Sus scrofa TSEN34 (tRNA-splicing endonuclease subunit Sen34)

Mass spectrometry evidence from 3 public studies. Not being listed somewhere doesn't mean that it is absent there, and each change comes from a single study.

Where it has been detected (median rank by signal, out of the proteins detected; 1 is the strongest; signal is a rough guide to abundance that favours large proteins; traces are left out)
endometrium | rank 3200 of 5100 (1 study)
pancreas | rank 4100 of 6900 (1 study)
pancreatic ductal organoids | rank 5100 of 8300 (1 study)